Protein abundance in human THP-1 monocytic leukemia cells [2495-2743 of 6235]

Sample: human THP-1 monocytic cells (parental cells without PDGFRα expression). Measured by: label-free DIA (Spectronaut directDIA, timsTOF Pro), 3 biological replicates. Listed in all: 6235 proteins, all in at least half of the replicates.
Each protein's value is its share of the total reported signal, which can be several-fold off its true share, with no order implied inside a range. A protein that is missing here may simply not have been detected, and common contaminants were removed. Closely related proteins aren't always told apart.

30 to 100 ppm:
Alanyl-tRNA editing protein Aarsd1 (AARSD1); Iron-sulfur clusters transporter ABCB7, mitochondrial (ABCB7); Short/branched chain specific acyl-CoA dehydrogenase, mitochondrial (ACADSB); Alpha-adducin (ADD1); Adipose-secreted signaling protein (ADISSP); N(4)-(beta-N-acetylglucosaminyl)-L-asparaginase (AGA); Protein argonaute-2 (AGO2); Type-1 angiotensin II receptor-associated protein (AGTRAP); Delta-1-pyrroline-5-carboxylate dehydrogenase, mitochondrial (ALDH4A1); Chitobiosyldiphosphodolichol beta-mannosyltransferase (ALG1); AP-2 complex subunit alpha-2 (AP2A2); Rho GTPase-activating protein 18 (ARHGAP18); Armadillo repeat-containing protein 8 (ARMC8); Actin-related protein 2/3 complex subunit 5-like protein (ARPC5L); Acid ceramidase (ASAH1); Histone chaperone ASF1A (ASF1A); Renin receptor (ATP6AP2); V-type proton ATPase subunit D (ATP6V1D); 2-oxoisovalerate dehydrogenase subunit alpha, mitochondrial (BCKDHA); B-cell CLL/lymphoma 7 protein family member A (BCL7A); Dual E2 ubiquitin-conjugating enzyme/E3 ubiquitin-protein ligase BIRC6 (BIRC6); Bromodomain-containing protein 1 (BRD1); Coiled-coil domain-containing protein 12 (CCDC12); Coiled-coil domain-containing protein 22 (CCDC22); Coiled-coil domain-containing protein 86 (CCDC86); Coiled-coil domain-containing protein 93 (CCDC93); Leukocyte antigen CD37 (CD37); CD99 antigen (CD99).
Cell division cycle protein 23 homolog (CDC23); Chloride channel CLIC-like protein 1 (CLCC1); Polyribonucleotide 5'-hydroxyl-kinase Clp1 (CLP1); CCR4-NOT transcription complex subunit 10 (CNOT10); Conserved oligomeric Golgi complex subunit 5 (COG5); COMM domain-containing protein 2 (COMMD2); 2-methoxy-6-polyprenyl-1,4-benzoquinol methylase, mitochondrial (COQ5); Carboxypeptidase D (CPD); Quinone oxidoreductase-like protein 1 (CRYZL1); Casein kinase I isoform alpha (CSNK1A1); Catenin alpha-1 (CTNNA1); Cytoplasmic FMR1-interacting protein 1 (CYFIP1); Cytochrome P450 2S1 (CYP2S1); Acyl-CoA-binding protein (DBI); Lariat debranching enzyme (DBR1); Probable ATP-dependent RNA helicase DDX47 (DDX47); Dehydrogenase/reductase SDR family member 7 (DHRS7); ATP-dependent DNA/RNA helicase DHX36 (DHX36); DNA methyltransferase 1-associated protein 1 (DMAP1); DnaJ homolog subfamily B member 12 (DNAJB12); DnaJ homolog subfamily C member 17 (DNAJC17); Docking protein 3 (DOK3); Dipeptidyl peptidase 9 (DPP9); Dihydropyrimidine dehydrogenase [NADP(+)] (DPYD); Eukaryotic elongation factor 2 kinase (EEF2K); Eukaryotic translation initiation factor 1A, Y-chromosomal (EIF1AY); Translation initiation factor eIF2B subunit gamma (EIF2B3); Zinc phosphodiesterase ELAC protein 2 (ELAC2).
ER membrane protein complex subunit 3 (EMC3); Echinoderm microtubule-associated protein-like 4 (EML4); Epsin-1 (EPN1); Epidermal growth factor receptor substrate 15 (EPS15); Epidermal growth factor receptor substrate 15-like 1 (EPS15L1); GTPase Era, mitochondrial (ERAL1); Endoplasmic reticulum-Golgi intermediate compartment protein 2 (ERGIC2); Exocyst complex component 1 (EXOC1); Exocyst complex component 2 (EXOC2); Exosome complex component RRP45 (EXOSC9); Junctional adhesion molecule A (F11R); Fatty acyl-CoA reductase 1 (FAR1); FAST kinase domain-containing protein 5, mitochondrial (FASTKD5); F-box only protein 22 (FBXO22); Peptidyl-prolyl cis-trans isomerase FKBP9 (FKBP9); Gamma-aminobutyric acid receptor-associated protein-like 2 (GABARAPL2); GA-binding protein alpha chain (GABPA); Zinc finger protein Gfi-1 (GFI1); GH3 domain-containing protein (GHDC); Glutamate dehydrogenase 1, mitochondrial (GLUD1); Guanine nucleotide-binding protein G(q) subunit alpha (GNAQ); Dihydroxyacetone phosphate acyltransferase (GNPAT); GRAM domain-containing protein 4 (GRAMD4); Glutathione S-transferase C-terminal domain-containing protein (GSTCD); General transcription factor 3C polypeptide 1 (GTF3C1); General transcription factor 3C polypeptide 5 (GTF3C5); Holocytochrome c-type synthase (HCCS); Hyaluronan mediated motility receptor (HMMR).
Heme oxygenase 2 (HMOX2); Hsp70-binding protein 1 (HSPBP1); Serine protease HTRA2, mitochondrial (HTRA2); Putative hydroxypyruvate isomerase (HYI); Interferon-induced transmembrane protein 3 (IFITM3); NF-kappa-B essential modulator (IKBKG); Interleukin-18 (IL18); Integrator complex subunit 13 (INTS13); Integrator complex subunit 3 (INTS3); Inositol 1,4,5-triphosphate receptor associated 2 (IRAG2); Interferon regulatory factor 2-binding protein 1 (IRF2BP1); Inosine triphosphate pyrophosphatase (ITPA); Protein jagunal homolog 1 (JAGN1); Kinesin-like protein KIF15 (KIF15); Importin subunit alpha-3 (KPNA4); Linker for activation of T-cells family member 2 (LAT2); Galectin-3 (LGALS3); Galectin-8 (LGALS8); DNA ligase 1 (LIG1); Leucyl-cystinyl aminopeptidase (LNPEP); Leucine-rich repeat and calponin homology domain-containing protein 4 (LRCH4); Large subunit GTPase 1 homolog (LSG1); Lanosterol synthase (LSS); Lysosomal-trafficking regulator (LYST); Melanoma-associated antigen D2 (MAGED2); m-AAA protease-interacting protein 1, mitochondrial (MAIP1); Protein max (MAX); Malignant T-cell-amplified sequence 1 (MCTS1).
Methyl-CpG-binding protein 2 (MECP2); Myocyte-specific enhancer factor 2C (MEF2C); Mitofusin-2 (MFN2); Corrinoid adenosyltransferase MMAB (MMAB); Mortality factor 4-like protein 1 (MORF4L1); Mortality factor 4-like protein 2 (MORF4L2); DNA-3-methyladenine glycosylase (MPG); Large ribosomal subunit protein uL2m (MRPL2); Large ribosomal subunit protein mL50 (MRPL50); Large ribosomal subunit protein mL55 (MRPL55); Small ribosomal subunit protein bS16m (MRPS16); Small ribosomal subunit protein uS2m (MRPS2); Poly(A) RNA polymerase, mitochondrial (MTPAP); Metaxin-1 (MTX1); Nuclear cap-binding protein subunit 3 (NCBP3); Cytoplasmic protein NCK2 (NCK2); Protein NDRG1 (NDRG1); NADH dehydrogenase [ubiquinone] iron-sulfur protein 8, mitochondrial (NDUFS8); Nectin-2 (NECTIN2); Negative elongation factor A (NELFA); Nipped-B-like protein (NIPBL); Deaminated glutathione amidase (NIT1); Nucleolar protein 11 (NOL11); Nucleolar protein 16 (NOP16); Neuroplastin (NPTN); Ribosome biogenesis protein NSA2 homolog (NSA2); Histone-lysine N-methyltransferase NSD3 (NSD3); 5-cytosine rRNA methyltransferase NSUN4 (NSUN4).
5'-nucleotidase domain-containing protein 1 (NT5DC1); Cancer-related nucleoside-triphosphatase (NTPCR); Oxidized purine nucleoside triphosphate hydrolase (NUDT1); Nucleoporin Nup37 (NUP37); 2'-5'-oligoadenylate synthase 1 (OAS1); Protein mono-ADP-ribosyltransferase PARP12 (PARP12); Phosducin-like protein 3 (PDCL3); PDZ and LIM domain protein 5 (PDLIM5); Pyruvate dehydrogenase phosphatase regulatory subunit, mitochondrial (PDPR); Pyridoxal-dependent decarboxylase domain-containing protein 1 (PDXDC1); Phosphatase and actin regulator 2 (PHACTR2); Phosphoinositide 3-kinase adapter protein 1 (PIK3AP1); Phosphatidylinositol 3-kinase regulatory subunit alpha (PIK3R1); Phosphoinositide 3-kinase regulatory subunit 4 (PIK3R4); Pyridoxine-5'-phosphate oxidase (PNPO); DNA-directed RNA polymerase I subunit RPA2 (POLR1B); DNA-directed RNA polymerase I subunit RPA49 (POLR1E); Amidophosphoribosyltransferase (PPAT); Nuclear inhibitor of protein phosphatase 1 (PPP1R8); Serine/threonine-protein phosphatase 4 regulatory subunit 3A (PPP4R3A); Lysosomal Pro-X carboxypeptidase (PRCP); DNA primase large subunit (PRIM2); Small ribosomal subunit protein mS39 (PTCD3); Pumilio homolog 1 (PUM1); Transcriptional regulator protein Pur-beta (PURB); Pyrroline-5-carboxylate reductase 3 (PYCR3); Uncharacterized protein FLJ45252 (Q6ZSR9); Glutaminyl-peptide cyclotransferase-like protein (QPCTL).
Ras-related protein Rab-5B (RAB5B); Rab GTPase-activating protein 1-like (RABGAP1L); E3 ubiquitin-protein ligase RAD18 (RAD18); RanBP-type and C3HC4-type zinc finger-containing protein 1 (RBCK1); RNA-binding protein 42 (RBM42); RNA-binding protein 6 (RBM6); Ribosomal oxygenase 1 (RIOX1); Regulator of microtubule dynamics protein 1 (RMDN1); E3 ubiquitin-protein ligase BRE1A (RNF20); E3 ubiquitin-protein ligase BRE1B (RNF40); mRNA cap guanine-N(7) methyltransferase (RNMT); Rho-associated protein kinase 1 (ROCK1); Rho-associated protein kinase 2 (ROCK2); RNA polymerase II-associated protein 3 (RPAP3); Ribosomal protein eL22-like (RPL22L1); Regulation of nuclear pre-mRNA domain-containing protein 1A (RPRD1A); Replication termination factor 2 (RTF2); RUS family member 1 (RUSF1); Sterile alpha motif domain-containing protein 9 (SAMD9); Histone deacetylase complex subunit SAP30 (SAP30); Secernin-1 (SCRN1); 45 kDa calcium-binding protein (SDF4); Septin-6 (SEPTIN6); Splicing factor, suppressor of white-apricot homolog (SFSWAP); Sphingosine-1-phosphate lyase 1 (SGPL1); Sialoadhesin (SIGLEC1); Nucleotide exchange factor SIL1 (SIL1); Electrogenic aspartate/glutamate antiporter SLC25A13, mitochondrial (SLC25A13).
Spermine synthase (SMS); Sorting nexin-18 (SNX18); 28S rRNA (uridine-N(3))-methyltransferase (SPOUT1); Serine palmitoyltransferase 1 (SPTLC1); Splicing regulatory glutamine/lysine-rich protein 1 (SREK1); Cohesin subunit SA-2 (STAG2); STAM-binding protein (STAMBP); Serine/threonine-protein kinase 4 (STK4); Striatin (STRN); Nesprin-3 (SYNE3); E3 ubiquitin-protein ligase synoviolin (SYVN1); Tubulin-specific chaperone A (TBCA); Telomere length regulation protein TEL2 homolog (TELO2); THO complex subunit 1 (THOC1); THO complex subunit 5 (THOC5); Translation machinery-associated protein 7 (TMA7); Transmembrane emp24 domain-containing protein 7 (TMED7); Transmembrane protein 41B (TMEM41B); Thymosin beta-4 (TMSB4X); Torsin-1A-interacting protein 2 (TOR1AIP2); Targeting protein for Xklp2 (TPX2); Trafficking protein particle complex subunit 13 (TRAPPC13); Trafficking protein particle complex subunit 4 (TRAPPC4); Transcription intermediary factor 1-alpha (TRIM24); E3 ubiquitin-protein ligase TRIM33 (TRIM33); Cdc42-interacting protein 4 (TRIP10); tRNA (guanine(37)-N(1))-methyltransferase (TRMT5); Tetratricopeptide repeat protein 4 (TTC4).
Tetratricopeptide repeat protein 7A (TTC7A); Gamma-tubulin complex component 3 (TUBGCP3); Thioredoxin, mitochondrial (TXN2); Thioredoxin-interacting protein (TXNIP); Ubiquitin-conjugating enzyme E2 S (UBE2S); UBX domain-containing protein 7 (UBXN7); E3 ubiquitin-protein ligase UHRF2 (UHRF2); U3 small nucleolar RNA-associated protein 4 homolog (UTP4); Protein VAC14 homolog (VAC14); Prefoldin subunit 3 (VBP1); Vacuolar protein sorting-associated protein 4A (VPS4A); Tryptophan--tRNA ligase, mitochondrial (WARS2); WASH complex subunit 3 (WASHC3); WASH complex subunit 5 (WASHC5); WD repeat-containing protein 26 (WDR26); WD repeat-containing protein 36 (WDR36); WD repeat-containing protein 37 (WDR37); WD repeat-containing protein 55 (WDR55); WD repeat-containing protein 70 (WDR70); Pre-mRNA-splicing regulator WTAP (WTAP); YTH domain-containing family protein 1 (YTHDF1); Transcriptional repressor protein YY1 (YY1); Zinc finger CCCH domain-containing protein 13 (ZC3H13); Zinc finger C3HC-type protein 1 (ZC3HC1); E3 ubiquitin-protein ligase ZNF598 (ZNF598).